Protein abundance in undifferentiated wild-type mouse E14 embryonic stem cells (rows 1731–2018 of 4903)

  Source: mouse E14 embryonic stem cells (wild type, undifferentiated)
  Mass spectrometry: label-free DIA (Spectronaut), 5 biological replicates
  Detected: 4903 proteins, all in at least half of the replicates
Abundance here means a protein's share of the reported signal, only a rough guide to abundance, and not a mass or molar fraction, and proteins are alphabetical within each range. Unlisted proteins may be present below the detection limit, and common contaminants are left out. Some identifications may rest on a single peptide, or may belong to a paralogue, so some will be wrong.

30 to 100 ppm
  Acot13, Acyl-coenzyme A thioesterase 13 [Q9CQR4]
  Adnp, Activity-dependent neuroprotector homeobox protein [Q9Z103]
  Afdn, Afadin [Q9QZQ1]
  Agps, Alkyldihydroxyacetonephosphate synthase, peroxisomal [Q8C0I1]
  Ampd2, AMP deaminase 2 [Q9DBT5]
  Anxa11, Annexin A11 [P97384]
  Ap2a1, AP-2 complex subunit alpha-1 [P17426]
  Apoo, MICOS complex subunit Mic26 [Q9DCZ4]
  Arf5, ADP-ribosylation factor 5 [P84084]
  Arih1, E3 ubiquitin-protein ligase ARIH1 [Q9Z1K5]
  Arl6, ADP-ribosylation factor-like protein 6 [O88848]
  Arl6ip1, ADP-ribosylation factor-like protein 6-interacting protein 1 [Q9JKW0]
  Arl6ip5, PRA1 family protein 3 [Q8R5J9]
  Arl8a, ADP-ribosylation factor-like protein 8A [Q8VEH3]
  Arpc1a, Actin-related protein 2/3 complex subunit 1A [Q9R0Q6]
  Arpc1b, Actin-related protein 2/3 complex subunit 1B [Q9WV32]
  Arpc5, Actin-related protein 2/3 complex subunit 5 [Q9CPW4]
  Asf1a, Histone chaperone ASF1A [Q9CQE6]
  Aspscr1, Tether containing UBX domain for GLUT4 [Q8VBT9]
  Atp13a1, Endoplasmic reticulum transmembrane helix translocase [Q9EPE9]
  Atp1b3, Sodium/potassium-transporting ATPase subunit beta-3 [P97370]
  Baz2a, Bromodomain adjacent to zinc finger domain protein 2A [Q91YE5]
  Bid, BH3-interacting domain death agonist [P70444]
  Birc6, Dual E2 ubiquitin-conjugating enzyme/E3 ubiquitin-protein ligase BIRC6 [O88738]
  Bola1, BolA-like protein 1 [Q9D8S9]
  Bpnt1, 3'(2'),5'-bisphosphate nucleotidase 1 [Q9Z0S1]
  Brd4, Bromodomain-containing protein 4 [Q9ESU6]
  Brk1, Protein BRICK1 [Q91VR8]
  Capns1, Calpain small subunit 1 [O88456]
  Carnmt1, Carnosine N-methyltransferase [Q80UY1]
  Cbfb, Core-binding factor subunit beta [Q08024]
  Ccs, Copper chaperone for superoxide dismutase [Q9WU84]
  Cdc123, Translation initiation factor eIF2 assembly protein [Q8CII2]
  Cdk7, Cyclin-dependent kinase 7 [Q03147]
  Champ1, Chromosome alignment-maintaining phosphoprotein 1 [Q8K327]
  Chd7, Chromodomain-helicase-DNA-binding protein 7 [A2AJK6]
  Chek1, Serine/threonine-protein kinase Chk1 [O35280]
  Chlsn, Cholesin [Q9CXL3]
  Chmp5, Charged multivesicular body protein 5 [Q9D7S9]
  Cip2a, Protein CIP2A [Q8BWY9]
  Cisd2, CDGSH iron-sulfur domain-containing protein 2 [Q9CQB5]
  Cks1b, Cyclin-dependent kinases regulatory subunit 1 [P61025]
  Clpx, ATP-dependent clpX-like chaperone, mitochondrial [Q9JHS4]
  Cnot3, CCR4-NOT transcription complex subunit 3 [Q8K0V4]
  Cnot9, CCR4-NOT transcription complex subunit 9 [Q9JKY0]
  Coa3, Cytochrome c oxidase assembly factor 3 homolog, mitochondrial [Q9D2R6]
  Col18a1, Collagen alpha-1(XVIII) chain [P39061]
  Comt, Catechol O-methyltransferase [O88587]
  Cope, Coatomer subunit epsilon [O89079]
  Coro1b, Coronin-1B [Q9WUM3]
  Cox7a2, Cytochrome c oxidase subunit 7A2, mitochondrial [P48771]
  Creb1, Cyclic AMP-responsive element-binding protein 1 [Q01147]
  Crebbp, Histone lysine acetyltransferase CREBBP [P45481]
  Crk, Adapter molecule crk [Q64010]
  Cstf1, Cleavage stimulation factor subunit 1 [Q99LC2]
  Cstf3, Cleavage stimulation factor subunit 3 [Q99LI7]
  Cth, Cystathionine gamma-lyase [Q8VCN5]
  Ctnnb1, Catenin beta-1 [Q02248]
  Ctr9, RNA polymerase-associated protein CTR9 homolog [Q62018]
  Cuta, Protein CutA [Q9CQ89]
  Cwc15, Spliceosome-associated protein CWC15 homolog [Q9JHS9]
  Cwc22, Pre-mRNA-splicing factor CWC22 homolog [Q8C5N3]
  Cyp51a1, Lanosterol 14-alpha demethylase [Q8K0C4]
  Ddx20, Probable ATP-dependent RNA helicase DDX20 [Q9JJY4]
  Denr, Density-regulated protein [Q9CQJ6]
  Dhcr24, Delta(24)-sterol reductase [Q8VCH6]
  Dhrs4, Dehydrogenase/reductase SDR family member 4 [Q99LB2]
  Dld, Dihydrolipoyl dehydrogenase, mitochondrial [O08749]
  Dnaaf5, Dynein axonemal assembly factor 5 [B9EJR8]
  Ebp, 3-beta-hydroxysteroid-Delta(8),Delta(7)-isomerase [P70245]
  Echs1, Enoyl-CoA hydratase, mitochondrial [Q8BH95]
  Eif1, Eukaryotic translation initiation factor 1 [P48024]
  Eif4a2, Eukaryotic initiation factor 4A-II [P10630]
  Eloc, Elongin-C [P83940]
  Eps15l1, Epidermal growth factor receptor substrate 15-like 1 [Q60902]
  Exosc2, Exosome complex component RRP4 [Q8VBV3]
  Exosc3, Exosome complex component RRP40 [Q7TQK4]
  Exosc9, Exosome complex component RRP45 [Q9JHI7]
  Far1, Fatty acyl-CoA reductase 1 [Q922J9]
  Fbp2, Fructose-1,6-bisphosphatase isozyme 2 [P70695]
  Fignl1, Fidgetin-like protein 1 [Q8BPY9]
  Fmr1, Fragile X messenger ribonucleoprotein 1 [P35922]
  Gabpa, GA-binding protein alpha chain [Q00422]
  Galk2, N-acetylgalactosamine kinase [Q68FH4]
  Gapvd1, GTPase-activating protein and VPS9 domain-containing protein 1 [Q6PAR5]
  Gfus, GDP-L-fucose synthase [P23591]
  Ghitm, Growth hormone-inducible transmembrane protein [Q91VC9]
  Gins2, DNA replication complex GINS protein PSF2 [Q9D600]
  Glg1, Golgi apparatus protein 1 [Q61543]
  Glul, Glutamine synthetase [P15105]
  Gnai3, Guanine nucleotide-binding protein G(i) subunit alpha-3 [Q9DC51]
  Gnl2, Nucleolar GTP-binding protein 2 [Q99LH1]
  Gnl3l, Guanine nucleotide-binding protein-like 3-like protein [Q6PGG6]
  Gpx4, Phospholipid hydroperoxide glutathione peroxidase GPX4 [O70325]
  Gtse1, G2 and S phase-expressed protein 1 [Q8R080]
  Hdac2, Histone deacetylase 2 [P70288]
  Hexb, Beta-hexosaminidase subunit beta [P20060]
  Hikeshi, Protein Hikeshi [Q9DD02]
  Hmces, Abasic site processing protein HMCES [Q8R1M0]
  Hmmr, Hyaluronan mediated motility receptor [Q00547]
  Ints11, Integrator complex subunit 11 [Q9CWS4]
  Ints3, Integrator complex subunit 3 [Q7TPD0]
  Ipo11, Importin-11 [Q8K2V6]
  Kif2a, Kinesin-like protein KIF2A [P28740]
  Klf5, Krueppel-like factor 5 [Q9Z0Z7]
  Lamc1, Laminin subunit gamma-1 [P02468]
  Lrrc40, Leucine-rich repeat-containing protein 40 [Q9CRC8]
  Ltv1, Protein LTV1 homolog [Q6NSQ7]
  Maoa, Amine oxidase [flavin-containing] A [Q64133]
  Max, Protein max [P28574]
  Mcl1, Induced myeloid leukemia cell differentiation protein Mcl-1 homolog [P97287]
  Mcts1, Malignant T-cell-amplified sequence 1 [Q9DB27]
  Mettl16, RNA N(6)-adenosine-methyltransferase METTL16 [Q9CQG2]
  Mlec, Malectin [Q6ZQI3]
  Mob4, MOB-like protein phocein [Q6PEB6]
  Mrpl14, Large ribosomal subunit protein uL14m [Q9D1I6]
  Mrpl21, Large ribosomal subunit protein bL21m [Q9D1N9]
  Mrpl37, Large ribosomal subunit protein mL37 [Q921S7]
  Mrpl48, Large ribosomal subunit protein mL48 [Q8JZS9]
  Mrpl50, Large ribosomal subunit protein mL50 [Q8VDT9]
  Mrpl9, Large ribosomal subunit protein bL9m [Q99N94]
  Mrps15, Small ribosomal subunit protein uS15m [Q9DC71]
  Mrps16, Small ribosomal subunit protein bS16m [Q9CPX7]
  Mrps5, Small ribosomal subunit protein uS5m [Q99N87]
  Msi2, RNA-binding protein Musashi homolog 2 [Q920Q6]
  Msto1, Protein misato homolog 1 [Q2YDW2]
  Mthfd2, Bifunctional methylenetetrahydrofolate dehydrogenase/cyclohydrolase, mitochondrial [P18155]
  Myadm, Myeloid-associated differentiation marker [O35682]
  Mycbp, c-Myc-binding protein [Q9EQS3]
  Myo5a, Unconventional myosin-Va [Q99104]
  Naf1, H/ACA ribonucleoprotein complex non-core subunit NAF1 [Q3UMQ8]
  Ncaph, Condensin complex subunit 2 [Q8C156]
  Ndufa10, NADH dehydrogenase [ubiquinone] 1 alpha subcomplex subunit 10, mitochondrial [Q99LC3]
  Ndufa2, NADH dehydrogenase [ubiquinone] 1 alpha subcomplex subunit 2 [Q9CQ75]
  Ndufb3, NADH dehydrogenase [ubiquinone] 1 beta subcomplex subunit 3 [Q9CQZ6]
  Ndufs2, NADH dehydrogenase [ubiquinone] iron-sulfur protein 2, mitochondrial [Q91WD5]
  Ndufs4, NADH dehydrogenase [ubiquinone] iron-sulfur protein 4, mitochondrial [Q9CXZ1]
  Ndufs5, NADH dehydrogenase [ubiquinone] iron-sulfur protein 5 [Q99LY9]
  Necap1, Adaptin ear-binding coat-associated protein 1 [Q9CR95]
  Nepro, Nucleolus and neural progenitor protein [Q8R2U2]
  Nfyb, Nuclear transcription factor Y subunit beta [P63139]
  Ngdn, Neuroguidin [Q9DB96]
  Nherf1, Na(+)/H(+) exchange regulatory cofactor NHE-RF1 [P70441]
  Nol10, Nucleolar protein 10 [Q5RJG1]
  Nomo1, BOS complex subunit NOMO1 [Q6GQT9]
  Nop14, Nucleolar protein 14 [Q8R3N1]
  Nosip, Nitric oxide synthase-interacting protein [Q9D6T0]
  Ntan1, Protein N-terminal asparagine amidohydrolase [Q64311]
  Nucb1, Nucleobindin-1 [Q02819]
  Nucks1, Nuclear ubiquitous casein and cyclin-dependent kinase substrate 1 [Q80XU3]
  Nudcd1, NudC domain-containing protein 1 [Q6PIP5]
  Nudcd3, NudC domain-containing protein 3 [Q8R1N4]
  Nudt16l1, Tudor-interacting repair regulator protein [Q8VHN8]
  Nup188, Nucleoporin NUP188 [Q6ZQH8]
  Oard1, ADP-ribose glycohydrolase OARD1 [Q8R5F3]
  Ofd1, Centriole and centriolar satellite protein OFD1 [Q80Z25]
  Otud4, OTU domain-containing protein 4 [B2RRE7]
  Oxct1, Succinyl-CoA:3-ketoacid coenzyme A transferase 1, mitochondrial [Q9D0K2]
  Pbk, Lymphokine-activated killer T-cell-originated protein kinase [Q9JJ78]
  Pclaf, PCNA-associated factor [Q9CQX4]
  Pcyox1l, Prenylcysteine oxidase 1-like [Q8C7K6]
  Pde6d, Retinal rod rhodopsin-sensitive cGMP 3',5'-cyclic phosphodiesterase subunit delta [O55057]
  Pds5b, Sister chromatid cohesion protein PDS5 homolog B [Q4VA53]
  Pfkl, ATP-dependent 6-phosphofructokinase, liver type [P12382]
  Pkn1, Serine/threonine-protein kinase N1 [P70268]
  Plin3, Perilipin-3 [Q9DBG5]
  Pofut2, GDP-fucose protein O-fucosyltransferase 2 [Q8VHI3]
  Pogz, Pogo transposable element with ZNF domain [Q8BZH4]
  Pola1, DNA polymerase alpha catalytic subunit [P33609]
  Pola2, DNA polymerase alpha subunit B [P33611]
  Polr1d, DNA-directed RNA polymerases I and III subunit RPAC2 [P97304]
  Polr1e, DNA-directed RNA polymerase I subunit RPA49 [Q8K202]
  Polr1h, DNA-directed RNA polymerase I subunit RPA12 [Q791N7]
  Polr2d, DNA-directed RNA polymerase II subunit RPB4 [Q9D7M8]
  Polr2g, DNA-directed RNA polymerase II subunit RPB7 [P62488]
  Polr2i, DNA-directed RNA polymerase II subunit RPB9 [P60898]
  Por, NADPH--cytochrome P450 reductase [P37040]
  Ppig, Peptidyl-prolyl cis-trans isomerase G [A2AR02]
  Ppp1r12a, Protein phosphatase 1 regulatory subunit 12A [Q9DBR7]
  Ppp1r14b, Protein phosphatase 1 regulatory subunit 14B [Q62084]
  Ppp2cb, Serine/threonine-protein phosphatase 2A catalytic subunit beta isoform [P62715]
  Ppp4r2, Serine/threonine-protein phosphatase 4 regulatory subunit 2 [Q0VGB7]
  Ppp5c, Serine/threonine-protein phosphatase 5 [Q60676]
  Prep, Prolyl endopeptidase [Q9QUR6]
  Prim2, DNA primase large subunit [P33610]
  Prp4k, Serine/threonine-protein kinase PRP4 homolog [Q61136]
  Ptgfrn, Prostaglandin F2 receptor negative regulator [Q9WV91]
  Ptpn2, Tyrosine-protein phosphatase non-receptor type 2 [Q06180]
  Q3UPC7, Uncharacterized protein KIAA0825 homolog
  Q9D937, Uncharacterized protein C11orf98 homolog
  Qrich1, Transcriptional regulator QRICH1 [Q3UA37]
  Rab21, Ras-related protein Rab-21 [P35282]
  Rad50, DNA repair protein RAD50 [P70388]
  Raver1, Ribonucleoprotein PTB-binding 1 [Q9CW46]
  Rb1cc1, RB1-inducible coiled-coil protein 1 [Q9ESK9]
  Rbbp5, Retinoblastoma-binding protein 5 [Q8BX09]
  Rbfox2, RNA binding protein fox-1 homolog 2 [Q8BP71]
  Rbm17, Splicing factor 45 [Q8JZX4]
  Rbm26, RNA-binding protein 26 [Q6NZN0]
  Rbm42, RNA-binding protein 42 [Q91V81]
  Rcn1, Reticulocalbin-1 [Q05186]
  Rer1, Protein RER1 [Q9CQU3]
  Rfc1, Replication factor C subunit 1 [P35601]
  Rheb, GTP-binding protein Rheb [Q921J2]
  Rnaseh2a, Ribonuclease H2 subunit A [Q9CWY8]
  Rnaseh2c, Ribonuclease H2 subunit C [Q9CQ18]
  Rnf213, E3 ubiquitin-protein ligase RNF213 [E9Q555]
  Rpap3, RNA polymerase II-associated protein 3 [Q9D706]
  Rpe, Ribulose-phosphate 3-epimerase [Q8VEE0]
  Rpp30, Ribonuclease P protein subunit p30 [O88796]
  Rrp7a, Ribosomal RNA-processing protein 7 homolog A [Q9D1C9]
  Rtn3, Reticulon-3 [Q9ES97]
  Rybp, RING1 and YY1-binding protein [Q8CCI5]
  S100a6, Protein S100-A6 [P14069]
  Samhd1, Deoxynucleoside triphosphate triphosphohydrolase SAMHD1 [Q60710]
  Sass6, Spindle assembly abnormal protein 6 homolog [Q80UK7]
  Scaf1, Splicing factor, arginine/serine-rich 19 [Q5U4C3]
  Sclt1, Sodium channel and clathrin linker 1 [G5E861]
  Scp2, Sterol carrier protein 2 [P32020]
  Scpep1, Retinoid-inducible serine carboxypeptidase [Q920A5]
  Sde2, Splicing regulator SDE2 [Q8K1J5]
  Sec13, Protein SEC13 homolog [Q9D1M0]
  Sec23a, Protein transport protein Sec23A [Q01405]
  Septin10, Septin-10 [Q8C650]
  Serf2, Small EDRK-rich factor 2 [P84102]
  Sf3a2, Splicing factor 3A subunit 2 [Q62203]
  Sfr1, Swi5-dependent recombination DNA repair protein 1 homolog [Q8BP27]
  Sirt1, NAD-dependent protein deacetylase sirtuin-1 [Q923E4]
  Slc7a1, High affinity cationic amino acid transporter 1 [Q09143]
  Slc7a6os, Probable RNA polymerase II nuclear localization protein SLC7A6OS [Q7TPE5]
  Slx9, Ribosome biogenesis protein SLX9 homolog [P58468]
  Smad2, Mothers against decapentaplegic homolog 2 [Q62432]
  Smarcad1, SWI/SNF-related matrix-associated actin-dependent regulator of chromatin subfamily A containing DEAD/H box 1 [Q04692]
  Smyd5, Protein-lysine N-trimethyltransferase SMYD5 [Q3TYX3]
  Snx6, Sorting nexin-6 [Q6P8X1]
  Sort1, Sortilin [Q6PHU5]
  Spc24, Kinetochore protein Spc24 [Q9D083]
  Spc25, Kinetochore protein Spc25 [Q3UA16]
  Spcs2, Signal peptidase complex subunit 2 [Q9CYN2]
  Sri, Sorcin [Q6P069]
  Srprb, Signal recognition particle receptor subunit beta [P47758]
  Ssr3, Translocon-associated protein subunit gamma [Q9DCF9]
  Stk39, STE20/SPS1-related proline-alanine-rich protein kinase [Q9Z1W9]
  Stt3b, Dolichyl-diphosphooligosaccharide--protein glycosyltransferase subunit STT3B [Q3TDQ1]
  Sun2, SUN domain-containing protein 2 [Q8BJS4]
  Sympk, Symplekin [Q80X82]
  Taf5l, TAF5-like RNA polymerase II p300/CBP-associated factor-associated factor 65 kDa subunit 5L [Q91WQ5]
  Tbc1d15, TBC1 domain family member 15 [Q9CXF4]
  Tbrg4, FAST kinase domain-containing protein 4 [Q91YM4]
  Tcaf2, TRPM8 channel-associated factor 2 [Q921K8]
  Tcf12, Transcription factor 12 [Q61286]
  Tfam, Transcription factor A, mitochondrial [P40630]
  Thbs1, Thrombospondin-1 [P35441]
  Thoc2, THO complex subunit 2 [B1AZI6]
  Thoc6, THO complex subunit 6 homolog [Q5U4D9]
  Tmem97, Sigma intracellular receptor 2 [Q8VD00]
  Tor1aip2, Torsin-1A-interacting protein 2, isoform IFRG15 [Q9ER81]
  Tpx2, Targeting protein for Xklp2 [A2APB8]
  Trmt2a, tRNA (uracil-5-)-methyltransferase homolog A [Q8BNV1]
  Tsen34, tRNA-splicing endonuclease subunit Sen34 [Q8BMZ5]
  Ttc23l, Tetratricopeptide repeat protein 23-like [A6H6E9]
  Ttll12, Tubulin--tyrosine ligase-like protein 12 [Q3UDE2]
  Tubg1, Tubulin gamma-1 chain [P83887]
  Uba6, Ubiquitin-like modifier-activating enzyme 6 [Q8C7R4]
  Ube2e2, Ubiquitin-conjugating enzyme E2 E2 [Q91W82]
  Ube2v2, Ubiquitin-conjugating enzyme E2 variant 2 [Q9D2M8]
  Ube2z, Ubiquitin-conjugating enzyme E2 Z [Q3UE37]
  Ube4b, Ubiquitin conjugation factor E4 B [Q9ES00]
  Ubl4a, Ubiquitin-like protein 4A [P21126]
  Ubr4, E3 ubiquitin-protein ligase UBR4 [A2AN08]
  Ubr7, Putative E3 ubiquitin-protein ligase UBR7 [Q8BU04]
  Ubxn7, UBX domain-containing protein 7 [Q6P5G6]
  Uqcrh, Cytochrome b-c1 complex subunit 6, mitochondrial [P99028]
  Urb1, Nucleolar pre-ribosomal-associated protein 1 [Q571H0]
  Uso1, General vesicular transport factor p115 [Q9Z1Z0]
  Utp3, Something about silencing protein 10 [Q9JI13]
  Vasp, Vasodilator-stimulated phosphoprotein [P70460]
  Vps25, Vacuolar protein-sorting-associated protein 25 [Q9CQ80]
  Vta1, Vacuolar protein sorting-associated protein VTA1 homolog [Q9CR26]
  Wapl, Wings apart-like protein homolog [Q65Z40]
  Wdr46, WD repeat-containing protein 46 [Q9Z0H1]
  Wdtc1, WD and tetratricopeptide repeats protein 1 [Q80ZK9]
  Xrcc1, DNA repair protein XRCC1 [Q60596]
  Znf622, Cytoplasmic 60S subunit biogenesis factor ZNF622 [Q91VY9]
  Znf638, Zinc finger protein 638 [Q61464]
  Znf706, Zinc finger protein 706 [Q9D115]
  Znhit6, Box C/D snoRNA protein 1 [Q3UFB2]
  Zpr1, Zinc finger protein ZPR1 [Q62384]